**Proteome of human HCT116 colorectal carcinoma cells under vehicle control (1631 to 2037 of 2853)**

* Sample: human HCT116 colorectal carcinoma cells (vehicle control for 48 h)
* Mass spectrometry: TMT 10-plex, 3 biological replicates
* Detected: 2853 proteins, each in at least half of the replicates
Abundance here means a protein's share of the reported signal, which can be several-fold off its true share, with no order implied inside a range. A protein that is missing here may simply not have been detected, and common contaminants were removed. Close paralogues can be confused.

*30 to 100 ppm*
Angio-associated migratory cell protein (AAMP) [Q13685]; sn-1-specific diacylglycerol lipase ABHD11 (ABHD11) [Q8NFV4]; Short/branched chain specific acyl-CoA dehydrogenase, mitochondrial (ACADSB) [P45954]; Long-chain-fatty-acid--CoA ligase 5 (ACSL5) [Q9ULC5]; Acylphosphatase-1 (ACYP1) [P07311]; Adhesion G protein-coupled receptor E5 (ADGRE5) [P48960]; Adipogenesis regulatory factor (ADIRF) [Q15847]; Activity-dependent neuroprotector homeobox protein (ADNP) [Q9H2P0]; ADP-ribosylhydrolase ARH3 (ADPRS) [Q9NX46]; Proteasomal ubiquitin receptor ADRM1 (ADRM1) [Q16186]; Arf-GAP domain and FG repeat-containing protein 1 (AGFG1) [P52594]; Acylglycerol kinase, mitochondrial (AGK) [Q53H12]; AH receptor-interacting protein (AIP) [O00170]; Adenylate kinase isoenzyme 1 (AK1) [P00568]; Adenylate kinase 4, mitochondrial (AK4) [P27144]; A-kinase anchor protein 8 (AKAP8) [O43823]; Aldehyde dehydrogenase X, mitochondrial (ALDH1B1) [P30837]; AMP deaminase 2 (AMPD2) [Q01433]; Anaphase-promoting complex subunit 7 (ANAPC7) [Q9UJX3]; AP-1 complex subunit beta-1 (AP1B1) [Q10567]; AP-1 complex subunit mu-1 (AP1M1) [Q9BXS5]; AP-2 complex subunit alpha-2 (AP2A2) [O94973]; AP-2 complex subunit sigma (AP2S1) [P53680].
DNA dC->dU-editing enzyme APOBEC-3C (APOBEC3C/APOBEC3F) [Q9NRW3]; Rho GTPase-activating protein 1 (ARHGAP1) [Q07960]; E3 ubiquitin-protein ligase ARIH1 (ARIH1) [Q9Y4X5]; ADP-ribosylation factor-like protein 6-interacting protein 1 (ARL6IP1) [Q15041]; PRA1 family protein 3 (ARL6IP5) [O75915]; Damage-control phosphatase ARMT1 (ARMT1) [Q9H993]; cAMP-regulated phosphoprotein 19 (ARPP19) [P56211]; Set1/Ash2 histone methyltransferase complex subunit ASH2 (ASH2L) [Q9UBL3]; Outer mitochondrial transmembrane helix translocase (ATAD1) [Q8NBU5]; Ubiquitin-like-conjugating enzyme ATG3 (ATG3) [Q9NT62]; Cysteine protease ATG4B (ATG4B) [Q9Y4P1]; Autophagy protein 5 (ATG5) [Q9H1Y0]; BAG family molecular chaperone regulator 3 (BAG3) [O95817]; B-cell receptor-associated protein 31 (BCAP31) [P51572]; Branched-chain-amino-acid aminotransferase, mitochondrial (BCAT2) [O15382]; BolA-like protein 2 (BOLA2) [Q9H3K6]; Carbonic anhydrase 2 (CA2) [P00918]; Caldesmon (CALD1) [Q05682]; Catalase (CAT) [P04040]; CD109 antigen (CD109) [Q6YHK3]; CD59 glycoprotein (CD59) [P13987]; Cell division cycle protein 27 homolog (CDC27) [P30260]; Parafibromin (CDC73) [Q6P1J9].
CDK5 regulatory subunit-associated protein 3 (CDK5RAP3) [Q96JB5]; Charged multivesicular body protein 5 (CHMP5) [Q9NZZ3]; Calcineurin B homologous protein 1 (CHP1) [Q99653]; Probable cytosolic iron-sulfur protein assembly protein CIAO1 (CIAO1) [O76071]; Anamorsin (CIAPIN1) [Q6FI81]; CDGSH iron-sulfur domain-containing protein 2 (CISD2) [Q8N5K1]; Cyclin-dependent kinases regulatory subunit 1 (CKS1B) [P61024]; Methylosome subunit pICln (CLNS1A) [P54105]; Protein canopy homolog 3 (CNPY3) [Q9BT09]; COP9 signalosome complex subunit 5 (COPS5) [Q92905]; Heme A synthase COX15 (COX15) [Q7KZN9]; Cytochrome c oxidase assembly protein COX20, mitochondrial (COX20) [Q5RI15]; Carboxypeptidase D (CPD) [O75976]; Cleavage and polyadenylation specificity factor subunit 1 (CPSF1) [Q10570]; Cleavage and polyadenylation specificity factor subunit 7 (CPSF7) [Q8N684]; Cysteine-rich protein 2 (CRIP2) [P52943]; Quinone oxidoreductase (CRYZ) [Q08257]; Cysteine and glycine-rich protein 1 (CSRP1) [P21291]; Cleavage stimulation factor subunit 3 (CSTF3) [Q12996]; Lysosomal protective protein (CTSA) [P10619]; CWF19-like protein 1 (CWF19L1) [Q69YN2]; Lanosterol 14-alpha demethylase (CYP51A1) [Q16850]; CXXC motif containing zinc binding protein (CZIB) [Q9NWV4].
Lariat debranching enzyme (DBR1) [Q9UK59]; Discoidin, CUB and LCCL domain-containing protein 2 (DCBLD2) [Q96PD2]; Deoxycytidine kinase (DCK) [P27707]; mRNA-decapping enzyme 1A (DCP1A) [Q9NPI6]; m7GpppX diphosphatase (DCPS) [Q96C86]; N(G),N(G)-dimethylarginine dimethylaminohydrolase 1 (DDAH1) [O94760]; Probable ATP-dependent RNA helicase DDX10 (DDX10) [Q13206]; Deoxyribose-phosphate aldolase (DERA) [Q9Y315]; Derlin-1 (DERL1) [Q9BUN8]; Deoxyhypusine synthase (DHPS) [P49366]; Death-inducer obliterator 1 (DIDO1) [Q9BTC0]; DnaJ homolog subfamily C member 11 (DNAJC11) [Q9NVH1]; Dolichol-phosphate mannosyltransferase subunit 1 (DPM1) [O60762]; Protein Dr1 (DR1) [Q01658]; Cytoplasmic dynein 1 intermediate chain 2 (DYNC1I2) [Q13409]; Dynein light chain roadblock-type 1 (DYNLRB1/DYNLRB2) [Q9NP97]; Translation initiation factor eIF2B subunit beta (EIF2B2) [P49770]; Elongator complex protein 2 (ELP2) [Q6IA86]; Elongator complex protein 3 (ELP3) [Q9H9T3]; Echinoderm microtubule-associated protein-like 2 (EML2) [O95834]; Enolase-phosphatase E1 (ENOPH1) [Q9UHY7]; Transcription and mRNA export factor ENY2 (ENY2) [Q9NPA8]; Epiplakin (EPPK1) [P58107].
Epithelial splicing regulatory protein 1 (ESRP1) [Q6NXG1]; Exosome complex component RRP40 (EXOSC3) [Q9NQT5]; Exosome complex component RRP41 (EXOSC4) [Q9NPD3]; Exosome complex component RRP46 (EXOSC5) [Q9NQT4]; Exosome complex component RRP43 (EXOSC8) [Q96B26]; Exosome complex component RRP45 (EXOSC9) [Q06265]; Oxaloacetate tautomerase FAHD1, mitochondrial (FAHD1) [Q6P587]; Protein FAM162A (FAM162A) [Q96A26]; Protein FAM98A (FAM98A) [Q8NCA5]; Fermitin family homolog 1 (FERMT1) [Q9BQL6]; Peptidyl-prolyl cis-trans isomerase FKBP2 (FKBP2) [P26885]; Fragile X messenger ribonucleoprotein 1 (FMR1) [Q06787]; FERM and PDZ domain-containing protein 3 (FRMPD3) [Q5JV73]; Ferritin heavy chain (FTH1) [P02794]; Alpha-ketoglutarate-dependent dioxygenase FTO (FTO) [Q9C0B1]; RNA-binding protein FXR2 (FXR2) [P51116]; Lysosomal alpha-glucosidase (GAA) [P10253]; Cyclin-G-associated kinase (GAK) [O14976]; Glycine cleavage system H protein, mitochondrial (GCSH) [P23434]; Guanine deaminase (GDA) [Q9Y2T3]; Growth/differentiation factor 15 (GDF15) [Q99988]; Elongation factor G, mitochondrial (GFM1) [Q96RP9]; Mannose-1-phosphate guanylyltransferase regulatory subunit alpha (GMPPA) [Q96IJ6].
Guanine nucleotide-binding protein subunit alpha-13 (GNA13) [Q14344]; Guanine nucleotide-binding protein G(i) subunit alpha-1 (GNAI1) [P63096]; N-acetylglucosamine-6-sulfatase (GNS) [P15586]; Glycerol-3-phosphate acyltransferase 3 (GPAT3) [Q53EU6]; Gephyrin (GPHN) [Q9NQX3]; Retinoic acid-induced protein 3 (GPRC5A) [Q8NFJ5]; Glutathione peroxidase 1 (GPX1) [P07203]; Glycogen synthase kinase-3 beta (GSK3B/GSK3A) [P49841]; Glutathione S-transferase kappa 1 (GSTK1) [Q9Y2Q3]; Transcription initiation factor IIE subunit beta (GTF2E2) [P29084]; General transcription factor 3C polypeptide 4 (GTF3C4) [Q9UKN8]; Glycogenin-1 (GYG1) [P46976]; Glycogen [starch] synthase, muscle (GYS1) [P13807]; Histone deacetylase 2 (HDAC2) [Q92769]; Haloacid dehalogenase-like hydrolase domain-containing 5 (HDHD5) [Q9BXW7]; Heme-binding protein 1 (HEBP1) [Q9NRV9]; Protein HEXIM1 (HEXIM1) [O94992]; Hepatocyte growth factor-regulated tyrosine kinase substrate (HGS) [O14964]; HLA class I histocompatibility antigen, B alpha chain (HLA-B) [P01889]; Porphobilinogen deaminase (HMBS) [P08397]; Heme oxygenase 1 (HMOX1) [P09601]; Heat shock factor-binding protein 1 (HSBP1) [O75506]; Hydroxysteroid dehydrogenase-like protein 2 (HSDL2) [Q6YN16].
Heat shock 70 kDa protein 14 (HSPA14) [Q0VDF9]; Hsp70-binding protein 1 (HSPBP1) [Q9NZL4]; Protein HTATIP2 (HTATIP2) [Q9BUP3]; 17S U2 SnRNP complex component HTATSF1 (HTATSF1) [O43719]; E3 ubiquitin-protein ligase HUWE1 (HUWE1) [Q7Z6Z7]; Intraflagellar transport protein 25 homolog (IFT25) [Q9Y547]; Interleukin-18 (IL18) [Q14116]; Scaffold protein ILK (ILK) [Q13418]; Integrin-linked kinase-associated serine/threonine phosphatase 2C (ILKAP) [Q9H0C8]; 2-hydroxyacyl-CoA lyase 2 (ILVBL) [A1L0T0]; U3 small nucleolar ribonucleoprotein protein IMP4 (IMP4) [Q96G21]; Importin-11 (IPO11) [Q9UI26]; Probable E3 ubiquitin-protein ligase IRF2BPL (IRF2BPL) [Q9H1B7]; Ubiquitin-like protein ISG15 (ISG15) [P05161]; Integrin alpha-6 (ITGA6) [P23229]; Inosine triphosphate pyrophosphatase (ITPA) [Q9BY32]; Lysine-specific histone demethylase 1A (KDM1A) [O60341]; Lysine-specific demethylase 3B (KDM3B) [Q7LBC6]; Kinesin light chain 2 (KLC2) [Q9H0B6]; Importin subunit alpha-3 (KPNA4) [O00629]; Ladinin-1 (LAD1) [O00515]; Ragulator complex protein LAMTOR3 (LAMTOR3) [Q9UHA4]; Glutathione S-transferase LANCL1 (LANCL1) [O43813].
La-related protein 4B (LARP4B) [Q92615]; Ribosomal biogenesis protein LAS1L (LAS1L) [Q9Y4W2]; Lysocardiolipin acyltransferase 1 (LCLAT1) [Q6UWP7]; Galectin-3-binding protein (LGALS3BP) [Q08380]; DNA ligase 1 (LIG1) [P18858]; Protein LLP homolog (LLPH) [Q9BRT6]; Lysophosphatidylcholine acyltransferase 1 (LPCAT1) [Q8NF37]; Lysophospholipid acyltransferase 5 (LPCAT3) [Q6P1A2]; Large subunit GTPase 1 homolog (LSG1) [Q9H089]; U6 snRNA-associated Sm-like protein LSm1 (LSM1) [O15116]; Protein LSM14 homolog A (LSM14A) [Q8ND56]; U6 snRNA-associated Sm-like protein LSm4 (LSM4) [Q9Y4Z0]; U6 snRNA-associated Sm-like protein LSm7 (LSM7) [Q9UK45]; Lanosterol synthase (LSS) [P48449]; Luc7-like protein 3 (LUC7L3) [O95232]; Lysophospholipase-like protein 1 (LYPLAL1) [Q5VWZ2]; Core histone macro-H2A.2 (MACROH2A2) [Q9P0M6]; Dual specificity mitogen-activated protein kinase kinase 3 (MAP2K3) [P46734]; Mitogen-activated protein kinase 14 (MAPK14) [Q16539]; Methylcrotonoyl-CoA carboxylase beta chain, mitochondrial (MCCC2) [Q9HCC0]; Protein MEMO1 (MEMO1) [Q9Y316]; U3 small nucleolar ribonucleoprotein protein MPP10 (MPHOSPH10) [O00566]; MAGUK p55 subfamily member 7 (MPP7) [Q5T2T1].
3-mercaptopyruvate sulfurtransferase (MPST) [P25325]; Large ribosomal subunit protein uL16m (MRPL16) [Q9NX20]; Large ribosomal subunit protein bL17m (MRPL17) [Q9NRX2]; Large ribosomal subunit protein uL24m (MRPL24) [Q96A35]; Large ribosomal subunit protein bL27m (MRPL27) [Q9P0M9]; Large ribosomal subunit protein uL3m (MRPL3) [P09001]; Large ribosomal subunit protein bL32m (MRPL32) [Q9BYC8]; Large ribosomal subunit protein mL39 (MRPL39) [Q9NYK5]; Large ribosomal subunit protein mL43 (MRPL43) [Q8N983]; Large ribosomal subunit protein mL44 (MRPL44) [Q9H9J2]; Large ribosomal subunit protein mL45 (MRPL45) [Q9BRJ2]; Small ribosomal subunit protein uS2m (MRPS2) [Q9Y399]; Small ribosomal subunit protein mS22 (MRPS22) [P82650]; Small ribosomal subunit protein mS26 (MRPS26) [Q9BYN8]; Small ribosomal subunit protein mS33 (MRPS33) [Q9Y291]; Small ribosomal subunit protein mS34 (MRPS34) [P82930]; Small ribosomal subunit protein mS35 (MRPS35) [P82673]; Metastasis-associated protein MTA1 (MTA1) [Q13330]; Mitochondrial carrier homolog 2 (MTCH2) [Q9Y6C9]; Metaxin-1 (MTX1) [Q13505]; Metaxin-2 (MTX2) [O75431]; c-Myc-binding protein (MYCBP) [Q99417]; N-alpha-acetyltransferase 25, NatB auxiliary subunit (NAA25) [Q14CX7].
NEDD8-activating enzyme E1 regulatory subunit (NAE1) [Q13564]; Alpha-soluble NSF attachment protein (NAPA) [P54920]; Condensin complex subunit 3 (NCAPG) [Q9BPX3]; Nuclear cap-binding protein subunit 2 (NCBP2) [P52298]; Neutral cholesterol ester hydrolase 1 (NCEH1) [Q6PIU2]; Nucleoporin NDC1 (NDC1) [Q9BTX1]; NADH dehydrogenase [ubiquinone] 1 alpha subcomplex subunit 11 (NDUFA11) [Q86Y39]; NADH dehydrogenase [ubiquinone] 1 alpha subcomplex subunit 5 (NDUFA5) [Q16718]; NADH dehydrogenase [ubiquinone] 1 alpha subcomplex subunit 6 (NDUFA6) [P56556]; NADH dehydrogenase [ubiquinone] 1 alpha subcomplex subunit 9, mitochondrial (NDUFA9) [Q16795]; NADH dehydrogenase [ubiquinone] 1 beta subcomplex subunit 10 (NDUFB10) [O96000]; NADH dehydrogenase [ubiquinone] 1 beta subcomplex subunit 3 (NDUFB3) [O43676]; NADH dehydrogenase [ubiquinone] 1 subunit C1, mitochondrial (NDUFC1) [O43677]; Serine/threonine-protein kinase Nek9 (NEK9) [Q8TD19]; Negative elongation factor E (NELFE) [P18615]; Nuclear factor NF-kappa-B p100 subunit (NFKB2) [Q00653]; NFU1 iron-sulfur cluster scaffold homolog, mitochondrial (NFU1) [Q9UMS0]; H/ACA ribonucleoprotein complex subunit 2 (NHP2) [Q9NX24]; NIF3-like protein 1 (NIF3L1) [Q9GZT8]; NF-kappa-B-repressing factor (NKRF) [O15226]; Notchless protein homolog 1 (NLE1) [Q9NVX2]; Nucleolar protein 10 (NOL10) [Q9BSC4]; Nucleolar protein 3 (NOL3) [O60936].
Nucleolar protein 6 (NOL6) [Q9H6R4]; U3 small nucleolar RNA-associated protein NOL7 (NOL7) [Q9UMY1]; NPC intracellular cholesterol transporter 2 (NPC2) [P61916]; GTPase NRas (NRAS) [P01111]; Ribosome biogenesis protein NSA2 homolog (NSA2) [O95478]; 28S rRNA (cytosine-C(5))-methyltransferase (NSUN5) [Q96P11]; 5'(3')-deoxyribonucleotidase, cytosolic type (NT5C) [Q8TCD5]; Cytosolic purine 5'-nucleotidase (NT5C2) [P49902]; Nucleobindin-1 (NUCB1) [Q02818]; NudC domain-containing protein 2 (NUDCD2) [Q8WVJ2]; Nucleoporin Nup43 (NUP43) [Q8NFH3]; Nuclear pore complex protein Nup85 (NUP85) [Q9BW27]; 2'-5'-oligoadenylate synthase 3 (OAS3) [Q9Y6K5]; Prolyl 3-hydroxylase OGFOD1 (OGFOD1) [Q8N543]; Opioid growth factor receptor (OGFR) [Q9NZT2]; UDP-N-acetylglucosamine--peptide N-acetylglucosaminyltransferase 110 kDa subunit (OGT) [O15294]; Dynamin-like GTPase OPA1, mitochondrial (OPA1) [O60313]; Succinyl-CoA:3-ketoacid coenzyme A transferase 1, mitochondrial (OXCT1) [P55809]; Serine/threonine-protein kinase OSR1 (OXSR1) [O95747]; Prolyl 4-hydroxylase subunit alpha-1 (P4HA1) [P13674]; Platelet-activating factor acetylhydrolase IB subunit alpha2 (PAFAH1B2) [P68402]; Polyadenylate-binding protein-interacting protein 2 (PAIP2) [Q9BPZ3]; Serine/threonine-protein kinase PAK 4 (PAK4) [O96013].
PCI domain-containing protein 2 (PCID2) [Q5JVF3]; Phosphoenolpyruvate carboxykinase [GTP], mitochondrial (PCK2) [Q16822]; PEST proteolytic signal-containing nuclear protein (PCNP) [Q8WW12]; Ethanolamine-phosphate cytidylyltransferase (PCYT2) [Q99447]; Programmed cell death protein 10 (PDCD10) [Q9BUL8]; Protein disulfide-isomerase A5 (PDIA5) [Q14554]; Pyridoxal kinase (PDXK) [O00764]; Peroxisomal membrane protein PEX14 (PEX14) [O75381]; Prefoldin subunit 5 (PFDN5) [Q99471]; Glycerol-3-phosphate phosphatase (PGP) [A6NDG6]; PHD finger-like domain-containing protein 5A (PHF5A) [Q7RTV0]; Presequence protease, mitochondrial (PITRM1) [Q5JRX3]; 5'-3' exonuclease PLD3 (PLD3) [Q8IV08]; Multifunctional procollagen lysine hydroxylase and glycosyltransferase LH3 (PLOD3) [O60568]; Pleiotropic regulator 1 (PLRG1) [O43660]; Mitochondrial-processing peptidase subunit alpha (PMPCA) [Q10713]; Pogo transposable element with ZNF domain (POGZ) [Q7Z3K3]; DNA-directed RNA polymerase I subunit RPA1 (POLR1A) [O95602]; DNA-directed RNA polymerases I, II, and III subunit RPABC3 (POLR2H) [P52434]; Proteasome maturation protein (POMP) [Q9Y244]; Serum paraoxonase/arylesterase 2 (PON2) [Q15165]; Phosphopantothenate--cysteine ligase (PPCS) [Q9HAB8]; Liprin-beta-1 (PPFIBP1) [Q86W92].
Peptidyl-prolyl cis-trans isomerase F, mitochondrial (PPIF) [P30405]; Peptidyl-prolyl cis-trans isomerase-like 3 (PPIL3) [Q9H2H8]; Peptidyl-prolyl cis-trans isomerase-like 4 (PPIL4) [Q8WUA2]; Protein phosphatase 1 regulatory subunit 12A (PPP1R12A) [O14974]; Nuclear inhibitor of protein phosphatase 1 (PPP1R8) [Q12972]; Neurabin-2 (PPP1R9B) [Q96SB3]; Serine/threonine-protein phosphatase 2A 56 kDa regulatory subunit delta isoform (PPP2R5D/PPP2R5C) [Q14738]; Serine/threonine-protein phosphatase 4 catalytic subunit (PPP4C) [P60510]; Serine/threonine-protein phosphatase 4 regulatory subunit 3A (PPP4R3A) [Q6IN85]; Peptidylprolyl isomerase domain and WD repeat-containing protein 1 (PPWD1) [Q96BP3]; DNA primase small subunit (PRIM1) [P49642]; Protein arginine N-methyltransferase 3 (PRMT3) [O60678]; Protein PRRC1 (PRRC1) [Q96M27]; 26S proteasome non-ATPase regulatory subunit 10 (PSMD10) [O75832]; Protein tyrosine phosphatase type IVA 2 (PTP4A2/PTP4A1) [Q12974]; Peptidyl-tRNA hydrolase 2, mitochondrial (PTRH2) [Q9Y3E5]; Paxillin (PXN) [P49023]; Pyrroline-5-carboxylate reductase 2 (PYCR2) [Q96C36]; Ras-related protein Rab-21 (RAB21) [Q9UL25]; Ras-related protein Rab-3A (RAB3A) [P20336]; Rab GTPase-binding effector protein 1 (RABEP1) [Q15276]; Geranylgeranyl transferase type-2 subunit beta (RABGGTB) [P53611]; mRNA export factor RAE1 (RAE1) [P78406].
Ras-related protein Ral-B (RALB) [P11234]; Ran-binding protein 3 (RANBP3) [Q9H6Z4]; Ribonucleoprotein PTB-binding 1 (RAVER1) [Q8IY67]; RNA-binding protein 12B (RBM12B) [Q8IXT5]; Retinoid-binding protein 7 (RBP7) [Q96R05]; Regulator of G-protein signaling 10 (RGS10) [O43665]; GTP-binding protein Rheb (RHEB) [Q15382]; Regulator of microtubule dynamics protein 1 (RMDN1) [Q96DB5]; E3 ubiquitin-protein ligase RNF114 (RNF114) [Q9Y508]; mRNA cap guanine-N(7) methyltransferase (RNMT) [O43148]; RNA polymerase II-associated protein 3 (RPAP3) [Q9H6T3]; Ribosome production factor 1 (RPF1) [Q9H9Y2]; Regulation of nuclear pre-mRNA domain-containing protein 1A (RPRD1A) [Q96P16]; Regulation of nuclear pre-mRNA domain-containing protein 1B (RPRD1B) [Q9NQG5]; Ribosomal protein S6 kinase beta-1 (RPS6KB1) [P23443]; Ras-related protein R-Ras (RRAS) [P10301]; RNA transcription, translation and transport factor protein (RTRAF) [Q9Y224]; Protein S100-A11 (S100A11) [P31949]; Protein S100-A14 (S100A14) [Q9HCY8]; Phosphatidylinositol-3-phosphatase SAC1 (SACM1L) [Q9NTJ5]; Secretory carrier-associated membrane protein 1 (SCAMP1) [O15126]; Secretory carrier-associated membrane protein 3 (SCAMP3) [O14828]; Protein SCO1 homolog, mitochondrial (SCO1) [O75880].
Secernin-1 (SCRN1) [Q12765]; Protein SDA1 homolog (SDAD1) [Q9NVU7]; Syntenin-1 (SDCBP) [O00560]; Signal peptidase complex catalytic subunit SEC11A (SEC11A) [P67812]; Vesicle-trafficking protein SEC22b (SEC22B) [O75396]; Protein transport protein Sec24C (SEC24C) [P53992]; Translocation protein SEC63 homolog (SEC63) [Q9UGP8]; Nucleoporin SEH1 (SEH1L) [Q96EE3]; Splicing factor 3B subunit 5 (SF3B5) [Q9BWJ5]; Sideroflexin-3 (SFXN3) [Q9BWM7]; SH3 domain-binding glutamic acid-rich-like protein 3 (SH3BGRL3) [Q9H299]; Sedoheptulokinase (SHPK) [Q9UHJ6]; Solute carrier family 12 member 2 (SLC12A2) [P55011]; Mitochondrial 2-oxoglutarate/malate carrier protein (SLC25A11) [Q02978]; Mitochondrial glutamate carrier 1 (SLC25A22/SLC25A18) [Q9H936]; Mitochondrial adenyl nucleotide antiporter SLC25A24 (SLC25A24) [Q6NUK1]; ADP/ATP translocase 1 (SLC25A4) [P12235]; Adenosine 3'-phospho 5'-phosphosulfate transporter 1 (SLC35B2) [Q8TB61]; Sodium-coupled neutral amino acid symporter 1 (SLC38A1) [Q9H2H9]; Large neutral amino acids transporter small subunit 1 (SLC7A5) [Q01650]; SAFB-like transcription modulator (SLTM) [Q9NWH9]; SWI/SNF-related matrix-associated actin-dependent regulator of chromatin subfamily B member 1 (SMARCB1) [Q12824]; SWI/SNF complex subunit SMARCC2 (SMARCC2) [Q8TAQ2].
SWI/SNF-related matrix-associated actin-dependent regulator of chromatin subfamily D member 2 (SMARCD2) [Q92925]; Survival motor neuron protein (SMN1) [Q16637]; Gamma-synuclein (SNCG) [O76070]; Small nuclear ribonucleoprotein Sm D1 (SNRPD1) [P62314]; Small nuclear ribonucleoprotein E (SNRPE) [P62304]; Small nuclear ribonucleoprotein G (SNRPG/SNRPGP15) [P62308]; Sorting nexin-1 (SNX1) [Q13596]; Sorting nexin-27 (SNX27) [Q96L92]; SPATS2-like protein (SPATS2L) [Q9NUQ6]; Signal peptidase complex subunit 2 (SPCS2) [Q15005]; Kunitz-type protease inhibitor 1 (SPINT1) [O43278]; Serine palmitoyltransferase 2 (SPTLC2) [O15270]; Sulfide:quinone oxidoreductase, mitochondrial (SQOR) [Q9Y6N5]; Sorcin (SRI) [P30626]; Sulfiredoxin-1 (SRXN1) [Q9BYN0]; Cohesin subunit SA-2 (STAG2) [Q8N3U4]; Signal transducing adapter molecule 1 (STAM) [Q92783]; Signal transducer and activator of transcription 3 (STAT3) [P40763]; E3 ubiquitin-protein ligase CHIP (STUB1) [Q9UNE7]; Succinate--CoA ligase [ADP/GDP-forming] subunit alpha, mitochondrial (SUCLG1) [P53597]; Sulfotransferase 1A1 (SULT1A1/SULT1A2) [P50225]; Inactive C-alpha-formylglycine-generating enzyme 2 (SUMF2) [Q8NBJ7]; SUN domain-containing protein 1 (SUN1) [O94901].
Synaptogyrin-2 (SYNGR2) [O43760]; Synaptophysin-like protein 1 (SYPL1) [Q16563]; Probable tRNA(His) guanylyltransferase (THG1L) [Q9NWX6]; tRNA (guanine(6)-N(2))-methyltransferase THUMP3 (THUMPD3) [Q9BV44]; Mitochondrial import inner membrane translocase subunit TIM50 (TIMM50) [Q3ZCQ8]; Transmembrane 9 superfamily member 4 (TM9SF4) [Q92544]; Translation machinery-associated protein 16 (TMA16) [Q96EY4]; Transmembrane emp24 domain-containing protein 2 (TMED2) [Q15363]; Transmembrane protein 214 (TMEM214) [Q6NUQ4]; Transmembrane protein 43 (TMEM43) [Q9BTV4]; Targeting protein for Xklp2 (TPX2) [Q9ULW0]; Translocating chain-associated membrane protein 1 (TRAM1) [Q15629]; E3 ubiquitin-protein ligase TRIM47 (TRIM47) [Q96LD4]; E3 ubiquitin-protein ligase TRIP12 (TRIP12) [Q14669]; CCA tRNA nucleotidyltransferase 1, mitochondrial (TRNT1) [Q96Q11]; Thiosulfate sulfurtransferase (TST) [Q16762]; Tubulin beta-4A chain (TUBB4A) [P04350]; Tubulin beta-6 chain (TUBB6) [Q9BUF5]; Ubiquitin-conjugating enzyme E2 S (UBE2S) [Q16763]; Ubiquitin-like domain-containing CTD phosphatase 1 (UBLCP1) [Q8WVY7]; Putative E3 ubiquitin-protein ligase UBR7 (UBR7) [Q8N806]; UBX domain-containing protein 7 (UBXN7) [O94888]; Cytochrome b-c1 complex subunit 6, mitochondrial (UQCRH) [P07919].
Ubiquitin carboxyl-terminal hydrolase 9X (USP9X/USP9Y) [Q93008]; Small subunit processome component 20 homolog (UTP20) [O75691]; U3 small nucleolar RNA-associated protein 25 homolog (UTP25) [Q68CQ4]; U3 small nucleolar RNA-associated protein 4 homolog (UTP4) [Q969X6]; Vasodilator-stimulated phosphoprotein (VASP) [P50552]; Vitamin K epoxide reductase complex subunit 1-like protein 1 (VKORC1L1) [Q8N0U8]; WD repeat and HMG-box DNA-binding protein 1 (WDHD1) [O75717]; WD repeat-containing protein 46 (WDR46) [O15213]; WD repeat-containing protein 74 (WDR74) [Q6RFH5]; ATPase WRNIP1 (WRNIP1) [Q96S55]; Exportin-7 (XPO7) [Q9UIA9]; DNA repair protein XRCC4 (XRCC4) [Q13426]; YTH domain-containing family protein 2 (YTHDF2) [Q9Y5A9]; Zinc finger RNA-binding protein (ZFR) [Q96KR1]; Cytoplasmic 60S subunit biogenesis factor ZNF622 (ZNF622) [Q969S3]; Protein ZNRD2 (ZNRD2) [O60232].